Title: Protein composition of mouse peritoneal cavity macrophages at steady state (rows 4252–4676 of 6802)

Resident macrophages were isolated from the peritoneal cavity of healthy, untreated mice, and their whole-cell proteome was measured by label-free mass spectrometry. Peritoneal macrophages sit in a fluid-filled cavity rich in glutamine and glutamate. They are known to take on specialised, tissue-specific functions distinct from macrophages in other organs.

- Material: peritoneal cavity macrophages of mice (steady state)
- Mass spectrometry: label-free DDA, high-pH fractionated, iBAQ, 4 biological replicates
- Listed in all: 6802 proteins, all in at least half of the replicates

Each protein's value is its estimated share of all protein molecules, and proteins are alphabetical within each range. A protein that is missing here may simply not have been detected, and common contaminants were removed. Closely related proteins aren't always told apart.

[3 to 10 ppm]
5031439G07Rik [Q3UE31]; Abcb8 [Q9CXJ4]; Abcc4 [E9Q236]; Abhd17b [Q7M759]; Acox1 [Q9R0H0]; Acsf3 [Q3URE1]; Acy3 [Q91XE4]; Adam17 [Q9Z0F8]; Adat2 [Q6P6J0]; Adck1 [Q9D0L4]; Adnp [Q9Z103]; Aim2 [Q91VJ1]; Alg11 [Q3TZM9]; Alg12 [Q8VDB2]; Anapc2 [Q8BZQ7]; Anapc4 [Q91W96]; Ankzf1 [Q80UU1]; Ap4m1 [Q9JKC7]; Apoh [Q01339]; Arpin [Q9D0A3]; Ascc1 [Q9D8Z1]; Ash2l [Q91X20]; Atad2b [E9Q166].
Atg9a [Q68FE2]; Atp13a2 [Q9CTG6]; Atp1b1 [P14094]; Atp9b [P98195]; Atpaf1 [Q811I0]; Atrx [Q61687]; Atxn2 [O70305]; B3gat3 [P58158]; Bag3 [Q9JLV1]; Bank1 [Q80VH0]; Bcl2l1 [Q64373]; Bet1l [O35153]; Birc6 [O88738]; Bloc1s4 [Q8VED2]; Brd3 [Q8K2F0]; Brms1 [Q99N20]; Btaf1 [E9QAE3]; C1s1/C1s2 [Q8CG14]; Calml4 [Q91WQ9]; Cant1 [Q8VCF1]; Card6 [E9PWH2]; Cars2 [Q8BYM8]; Casp2 [P29594].
Cd300a [Q6SJQ0]; Cd300lb [Q3U497]; Cd300lg [Q1ERP8]; Celf1 [P28659]; Cep135 [Q6P5D4]; Cep43 [Q66JX5]; Chad [O55226]; Chchd4 [Q8VEA4]; Chchd7 [Q8K2Q5]; Chmp7 [Q8R1T1]; Chst12 [Q99LL3]; Cib1 [Q9Z0F4]; Clec12a [Q504P2]; Clu [Q06890]; Cmip [Q9D486]; Cnnm3 [Q32NY4]; Cnot10 [Q8BH15]; Cnst [Q8CBC4]; Coa6 [Q8BGD8]; Cog2 [Q921L5]; Coq7 [P97478]; Cox15 [Q8BJ03]; Cpne8 [Q9DC53].
Cradd [O88843]; Cryzl2 [Q3UNZ8]; Csf1 [P07141]; Csnk1g3 [Q8C4X2]; Ctdspl2 [Q8BG15]; Ctso [Q8BM88]; Ctu1 [Q99J10]; Cxxc1 [Q9CWW7]; Cytip [Q91VY6]; D17h6s53e [Q9Z1R4]; Dab2ip [Q3UHC7]; Dars2 [Q8BIP0]; Dcn [P28654]; Dcun1d2 [Q8BZJ7]; Dda1 [Q9D9Z5]; Ddhd1 [Q80YA3]; Ddx41 [Q91VN6]; Decr2 [Q9WV68]; Def8 [Q99J78]; Derpc [P0CG14]; Dffb [O54788]; Dhx16 [G3X8X0]; Dhx29 [Q6PGC1].
Dipk2a [Q3USZ8]; Dnajb12 [Q9QYI4]; Dnmt1 [P13864]; Dnttip1 [Q99LB0]; Dyrk1a [Q61214]; E2f4 [Q8R0K9]; Eepd1 [Q3TGW2]; Eif2d [Q61211]; Elmod2 [Q8BGF6]; Emg1 [O35130]; Eogt [Q8BYW9]; Erbin [Q80TH2]; Ercc1 [P07903]; Eri3 [Q8C460]; Eya3 [P97480]; Fahd1 [Q8R0F8]; Fam174a [Q9D3L0]; Fam20a [Q8CID3]; Fas [P25446]; Fga [E9PV24]; Fibp [Q9JI19]; Flad1 [Q8R123]; Folr2 [Q05685].
Fry [E9Q8I9]; Fto [Q8BGW1]; Fut11 [Q8BHC9]; Fxr2 [Q9WVR4]; Fyttd1 [Q91Z49]; Gan [Q8CA72]; Gbp6 [A0A0G2JDV3]; Gcc1 [Q9D4H2]; Gcc2 [Q8CHG3]; Gde1 [Q9JL56]; Gfod1 [Q3UHD2]; Git1 [Q68FF6]; Glrx2 [Q923X4]; Gmeb1 [Q9JL60]; Gnl1 [P36916]; Gnpat [P98192]; Gpatch11 [Q3UFS4]; Grsf1 [Q8C5Q4]; Gsta4 [P24472]; Gstm4 [Q8R5I6]; Gtf2h2 [Q9JIB4]; Gtf3c3 [Q3TMP1]; Gtf3c4 [Q8BMQ2].
Hacd4 [A2AKM2]; Hdac3 [O88895]; Heatr1 [G3X9B1]; Heatr5b [Q8C547]; Hectd1 [Q69ZR2]; Hfe [P70387]; Hgh1 [Q8C3I8]; Hmgn5 [Q9JL35]; Homer1 [Q9Z2Y3]; Hykk [Q5U5V2]; Ift22 [Q9DAI2]; Igha [P01878]; Ighg3 [P03987]; Imp3 [Q921Y2]; Impa2 [Q91UZ5]; Ing5 [Q9D8Y8]; Ino80c [Q8BHA0]; Ints11 [Q9CWS4]; Ints3 [Q7TPD0]; Ints4 [Q8CIM8]; Ipo11 [Q8K2V6]; Ipo8 [Q7TMY7]; Itgb3 [O54890].
Iws1 [Q8C1D8]; Jmjd6 [Q9ERI5]; Junb [P09450]; Kat5 [Q8CHK4]; Kiaa2013 [Q91X21]; Kifap3 [P70188]; Kri1 [Q8VDQ9]; L3hypdh [Q9CXA2]; Lat2 [Q9JHL0]; Lclat1 [Q3UN02]; Lias [Q99M04]; Lin9 [Q8C735]; Lmf2 [Q8C3X8]; Lrch1 [P62046]; Lrrc20 [Q8CI70]; Lsg1 [Q3UM18]; Luzp1 [Q8R4U7]; Mad2l1bp [Q9DCX1]; Map2k6 [P70236]; Map3k5 [O35099]; Mapkapk3 [Q3UMW7]; Mcm5 [P49718]; Mettl1 [Q9Z120].
Mettl16 [Q9CQG2]; Mfn1 [Q811U4]; Mif4gd [Q3UBZ5]; Miga2 [Q8BK03]; Mink1 [Q9JM52]; Mitd1 [Q8VDV8]; Mlst8 [Q9DCJ1]; Mob3a [Q8BSU7]; Mocs2 [Q9Z224]; Mon1b [Q8BMQ8]; Mphosph10 [Q810V0]; Mrgbp [Q9DAT2]; Mroh1 [E0CZ22]; Mrpl38 [Q8K2M0]; Mrpl43 [Q99N89]; Mrpl45 [Q9D0Q7]; Mrpl58 [Q8R035]; Mrpl9 [Q99N94]; Mrps10 [Q80ZK0]; Mrps15 [Q9DC71]; Mrps28 [Q9CY16]; Mrps5 [Q99N87]; Mtif2 [Q91YJ5].
Mtor [Q9JLN9]; Myo1b [P46735]; Mzt2 [Q9CQ25]; Naa12 [Q9CQX6]; Nanp [Q9CPT3]; Nat9 [Q3UG98]; Ndc1 [Q8VCB1]; Ndel1 [Q9ERR1]; Ndufaf1 [Q9CWX2]; Ndufaf2 [Q59J78]; Nedd9 [O35177]; Nelfe [P19426]; Nemp1 [Q6ZQE4]; Nfix [P70257]; Nipbl [Q6KCD5]; Nlrc4 [Q3UP24]; Nol11 [Q8BJW5]; Nop14 [Q8R3N1]; Nt5dc1 [Q8C5P5]; Ntmt1 [Q8R2U4]; Nudcd1 [Q6PIP5]; Nup188 [Q6ZQH8]; Oasl2 [Q9Z2F2].
Ocrl [Q6NVF0]; Ogfod3 [Q9D136]; Pak1ip1 [Q9DCE5]; Pan3 [Q640Q5]; Papss2 [O88428]; Parp10 [Q8CIE4]; Patl1 [Q3TC46]; Pcyt2 [Q922E4]; Pdcd11 [Q6NS46]; Pdk2 [Q9JK42]; Pelo [Q80X73]; Pex16 [Q91XC9]; Phaf1 [Q922R1]; Phc2 [Q9QWH1]; Phykpl [Q8R1K4]; Pigx [Q99LV7]; Pih1d1 [Q9CQJ2]; Pisd [Q8BSF4]; Pithd1 [Q8BWR2]; Plin2 [P43883]; Plp1 [P60202]; Plpp1 [Q61469]; Pnpla8 [Q8K1N1].
Ppcdc [Q8BZB2]; Ppcs [Q8VDG5]; Ppip5k2 [Q6ZQB6]; Ppp2r1b [Q7TNP2]; Ppp2r2d [Q925E7]; Prcc [Q9EQC8]; Prkar2b [P31324]; Prkca [P20444]; Prodh [Q9WU79]; Prpf39 [Q8K2Z2]; Ptcd3 [Q14C51]; Ptgfrn [Q9WV91]; Ptpn2 [Q06180]; Qtrt2 [B8ZXI1]; Rab28 [Q99KL7]; Rab2b [P59279]; Rab4a [P56371]; Rabl3 [Q9D4V7]; Ralbp1 [Q62172]; Ralgapa2 [A3KGS3]; Ramac [Q9CQY2]; Rap2a [Q80ZJ1]; Rbbp6 [P97868].
Rbm5 [Q91YE7]; Rbm6 [S4R1W5]; Retreg3 [Q9CQV4]; Rexo4 [Q6PAQ4]; Rfc5 [Q9D0F6]; Rhbdd1 [Q8BHC7]; Rhob [P62746]; Rmnd1 [Q8CI78]; Rmnd5a [Q80YQ8]; Rnaseh2c [Q9CQ18]; Rnf126 [Q91YL2]; Rnf25 [Q9QZR0]; Rngtt [O55236]; Rps6kb1 [Q8BSK8]; Rps6kb2 [Q9Z1M4]; Rptor [Q8K4Q0]; Rrm1 [P07742]; Rrp12 [Q6P5B0]; Rrp1b [Q91YK2]; Rrp7a [Q9D1C9]; Rtf2 [Q99K95]; Runx1 [Q03347]; Rxra [P28700].
Sap130 [Q8BIH0]; Sap30 [O88574]; Sap30bp [Q02614]; Saysd1 [Q8K190]; Scaf11 [E9PZM7]; Sccpdh [Q8R127]; Sco2 [Q8VCL2]; Scrib [Q80U72]; Senp7 [Q8BUH8]; Sepsecs [Q6P6M7]; Serpina1c/Serpina1a [Q00896]; Sft2d3 [Q9CSV6]; Sh3bp2 [Q06649]; Shc1 [P98083]; Slain2 [Q8CI08]; Slc25a15 [Q9WVD5]; Slc25a30 [Q9CR58]; Slc25a46 [Q9CQS4]; Slc30a5 [Q8R4H9]; Slc4a1ap [E9Q585]; Slu7 [Q8BHJ9]; Smarca2 [Q6DIC0]; Smarcc1 [P97496].
Smg9 [Q9DB90]; Smim7 [Q5RKS2]; Smn1 [P97801]; Smug1 [Q6P5C5]; Snx10 [Q9CWT3]; Snx24 [Q9CRB0]; Sp2 [Q9D2H6]; Spast [Q9QYY8]; Sra1 [Q80VJ2]; Srpk2 [O54781]; Ssbp4 [Q3U4B1]; Ssh3 [Q8K330]; Stat4 [P42228]; Stat5a [P42230]; Suds3 [Q8BR65]; Sugp1 [Q8CH02]; Surf1 [P09925]; Syne2 [Q6ZWQ0]; Tada1 [Q99LM9]; Taf5 [Q8C092]; Taf7 [Q9R1C0]; Taf9 [Q8VI33]; Taok1 [Q5F2E8].
Tapt1 [Q4VBD2]; Tarbp1 [E9Q368]; Tarbp2 [P97473]; Tbc1d10a [P58802]; Tbc1d24 [Q3UUG6]; Tbl3 [Q8C4J7]; Tdrkh [Q80VL1]; Terf2ip [Q91VL8]; Tex10 [Q3URQ0]; Tgs1 [Q923W1]; Tiam1 [Q60610]; Ticam2 [Q8BJQ4]; Tifab [Q8JZM6]; Timmdc1 [Q8BUY5]; Tk2 [Q9R088]; Tkfc [Q8VC30]; Tmem126b [Q9D1R1]; Tmem168 [Q91VX9]; Tmem201 [A2A8U2]; Tmem41a [Q9D8U2]; Tmem41b [Q8K1A5]; Tmem70 [Q921N7]; Tnip2 [Q99JG7].
Tom1l2 [Q5SRX1]; Tomm40l [Q9CZR3]; Tor2a [Q8R1J9]; Tox4/Tox3 [Q8BU11]; Tppp [Q7TQD2]; Trafd1 [Q3UDK1]; Trappc14 [Q3UTZ3]; Trappc6a [Q78XR0]; Trim33 [Q99PP7]; Trim56 [Q80VI1]; Trmt10c [Q3UFY8]; Trmt5 [Q9D0C4]; Trmt6 [Q8CE96]; Trmt61a [Q80XC2]; Trrap [Q80YV3]; Tsc22d2 [E9Q7M2]; Tsku [Q8CBR6]; Tstd3 [Q9D0B5]; Ttc33 [Q9D6K7]; Ttc5 [Q99LG4]; Ttc7a [Q8BGB2]; Tubgcp3 [P58854]; Tusc1 [Q673H1].
Txlng [Q8BHN1]; Ubash3a [Q3V3E1]; Ubash3b [Q8BGG7]; Ube4a [E9Q735]; Ubqln4 [Q99NB8]; Ubr2 [Q6WKZ8]; Uevld [Q3U1V6]; Unc119 [Q9Z2R6]; Uros [P51163]; Usb1 [Q91W78]; Usp12/Usp46 [Q9D9M2]; Utp14a [Q640M1]; Utp23 [Q9CX11]; Utp6 [Q8VCY6]; Vmp1 [Q99KU0]; Vps72 [Q62481]; Vps8 [Q0P5W1]; Wars2 [Q9CYK1]; Wdr3 [Q8BHB4]; Wdr33 [Q8K4P0]; Wdr36 [Q3TA68]; Wdr41 [Q3UDP0]; Wdr81 [Q5ND34].
Wfs1 [P56695]; Wipf1 [Q8K1I7]; Xpo5 [Q924C1]; Xrcc1 [Q60596]; Ylpm1 [Q9R0I7]; Zbtb7a [O88939]; Zc3h4 [Q6ZPZ3]; Zdhhc6 [Q9CPV7]; Zfand2b [Q91X58]; Zmiz1 [Q6P1E1]; Zswim3 [Q8CFL8].